PF3D7_0405800 – Uncharacterized protein, Plasmodium falciparum

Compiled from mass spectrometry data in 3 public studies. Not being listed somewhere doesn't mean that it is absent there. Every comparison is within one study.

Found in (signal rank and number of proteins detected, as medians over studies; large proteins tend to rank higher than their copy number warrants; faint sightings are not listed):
- gametocytes — rank 1200 of 4300 (1 study)
- asexual blood stage (Plasmodium falciparum with Homo sapiens) — rank 2400 of 5900 (1 study)
- cultured cells — rank 2600 of 3900 (2 studies, 2200 to 2900)

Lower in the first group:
- Plasmodium falciparum parasites in cultured human red blood cells, whole cell lysate | GID1 knockout vs wild type | 1.6x (n=5)
- Plasmodium falciparum parasites in cultured human red blood cells, whole cell lysate | GID2 knockout vs wild type | 1.6x (n=5)